**DNA topoisomerase 2 (TOP2B), Chlorocebus sabaeus**

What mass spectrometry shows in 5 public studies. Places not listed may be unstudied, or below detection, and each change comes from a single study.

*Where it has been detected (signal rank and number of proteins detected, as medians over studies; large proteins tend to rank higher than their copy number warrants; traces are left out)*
- COS-7 cells; no. 460 of 7900 (1 study)
- Vero E6 cells; no. 490 of 5100 (2 studies, 400 to 590)
- Vero E6 cells (Chlorocebus sabaeus with Severe acute respiratory syndrome coronavirus 2); no. 700 of 4300 (4 studies, 500 to 870)